Protein Wnt-5a (Wnt5a) in Mus musculus

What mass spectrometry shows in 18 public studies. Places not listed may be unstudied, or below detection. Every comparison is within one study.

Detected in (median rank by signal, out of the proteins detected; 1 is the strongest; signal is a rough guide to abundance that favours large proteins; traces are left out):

- posterior presomitic mesoderm | no. 970 of 7400 (1 study)
- anterior presomitic mesoderm | no. 1200 of 7500 (1 study)
- podocytes | no. 1900 of 7400 (1 study)
- somites | no. 1900 of 7500 (1 study)
- lung fibroblasts | no. 2900 of 7100 (1 study)
- GT1-7 cells | no. 2300 of 4200 (1 study)
- cortical neurons | no. 3900 of 8600 (1 study)
- embryonic fibroblasts | no. 3900 of 6400 (4 studies, 3500 to 4400)
- primary neurons | no. 5200 of 9200 (1 study)
- spinal cord stem cell cultures | no. 5000 of 7700 (1 study)
- thoracic aorta | no. 5000 of 7900 (1 study)

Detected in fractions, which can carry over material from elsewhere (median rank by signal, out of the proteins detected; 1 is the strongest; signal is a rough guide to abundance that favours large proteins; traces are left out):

- dermal fibroblasts, extracellular matrix | no. 20 of 250 (1 study)

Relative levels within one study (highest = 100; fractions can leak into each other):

- posterior presomitic mesoderm 100, anterior presomitic mesoderm 72, somites 31

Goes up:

- mouse embryonic fibroblasts and early iPSC colonies during reprogramming with Yamanaka factors; CYLD-deficient vs wild-type, day 3 of reprogramming: 2.7-fold (n=3)
- mouse embryonic stem cell-derived gastruloids; 96 h vs 0 h: quantified only in 96 h (n=3)

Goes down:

- EpCAM+ colonic epithelial cells sorted from distal colon of C57BL/6 mice; wild-type C. rodentium-attached cells (6 dpi) vs uninfected: 1.8-fold (n=3)
- EpCAM+ colonic epithelial cells sorted from distal colon of C57BL/6 mice; CRM12 C. rodentium-attached cells (6 dpi) vs uninfected: 1.8-fold (n=3)
- mouse embryonic fibroblasts and early iPSC colonies during reprogramming with Yamanaka factors; day 3 vs day 0 of reprogramming, wild-type: 3.9-fold (n=3)
- mouse embryonic fibroblasts and early iPSC colonies during reprogramming with Yamanaka factors; day 3 vs day 0 of reprogramming, CYLD-deficient: 2.4-fold (n=3)
- mouse embryonic fibroblasts with wild-type eIF2α (S/S); 200 nM halofuginone (5 h) vs untreated, in eIF2α S/S cells: 1.6-fold (n=2)
- kidney of C57BL/6J mice; 4 weeks vs 1 week of age: 1.7-fold (n=10)
- quiescent primary lung fibroblasts from mice, grown to confluence in culture; 32 °C vs 37 °C, both in 350 mOsm/l medium: 1.8-fold (n=2)
- back skin of adult mice; imiquimod with vehicle gel vs vehicle gel only: 1.7-fold (n=6)

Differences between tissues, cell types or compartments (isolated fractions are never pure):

- Mus musculus; somites vs anterior PSM at timepoint 1: 2.3-fold lower (n=4)
- Mus musculus; somites vs anterior PSM at timepoint 2: 2.3-fold lower (n=4)
- Mus musculus; somites vs anterior PSM at timepoint 4: 2.1-fold lower (n=4)